# SPCS2, Signal peptidase complex subunit 2 in Equus caballus

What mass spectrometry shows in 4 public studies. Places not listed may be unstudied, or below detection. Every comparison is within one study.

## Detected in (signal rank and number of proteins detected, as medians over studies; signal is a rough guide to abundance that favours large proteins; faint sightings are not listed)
  superficial digital flexor tendon — no. 1400 of 4600 (1 study)
  common digital extensor tendon — no. 1400 of 3800 (1 study)
  myofibroblasts — no. 1300 of 3200 (1 study)
  left ventricle — no. 1400 of 3600 (2 studies, 1100 to 1800)
  deep digital flexor tendon — no. 1500 of 3900 (1 study)
  left atrium — no. 1600 of 3800 (2 studies, 1100 to 2100)
  right ventricle — no. 1900 of 4600 (1 study)
  right atrium — no. 1700 of 3900 (2 studies, 1400 to 2000)